**Arabidopsis thaliana TAAC – Thylakoid ADP,ATP carrier protein, chloroplastic [Q9M024]**

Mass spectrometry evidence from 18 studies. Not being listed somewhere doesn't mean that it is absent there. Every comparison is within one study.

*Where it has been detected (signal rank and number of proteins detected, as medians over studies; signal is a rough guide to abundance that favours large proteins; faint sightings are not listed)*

seed [no. 920 of 7800 (1 study)]
dry seed [no. 830 of 2800 (1 study)]
root [no. 2700 of 6600 (5 studies, 960 to 4700)]
shoot [no. 2700 of 5300 (2 studies, 2400 to 2900)]
leaf [no. 2300 of 3800 (2 studies, 1900 to 2800)]
rosette [no. 2600 of 4600 (2 studies)]
seedling [no. 2800 of 4900 (3 studies, 1700 to 3900)]
whole plant [no. 3200 of 6300 (3 studies, 1900 to 4000)]

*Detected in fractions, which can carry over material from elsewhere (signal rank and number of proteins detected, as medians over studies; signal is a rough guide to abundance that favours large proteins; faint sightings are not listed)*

seed, polysomes [no. 500 of 5300 (1 study)]
seed, monosomes [no. 1200 of 6300 (1 study)]

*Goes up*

seeds of Arabidopsis thaliana accession Cvi-0 vs seeds of Arabidopsis thaliana accession Col-0; Cvi-0 vs Col-0, imbibed seeds, polysomal fraction: 3.3x (n=3)
Arabidopsis thaliana plants; nitrogen starvation vs control with nitrogen, in atg7 knockout: 2.7x (n=4)

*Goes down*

Arabidopsis thaliana Col-0 plants; carbon starvation vs control with carbon: quantified only in control (n=4)
Arabidopsis thaliana plants; carbon starvation vs control with carbon, in atg7 knockout: quantified only in atg7 control (n=4)
Arabidopsis thaliana plants; carbon starvation vs control with carbon, in atg8 nine-gene mutant: 2.2x (n=4)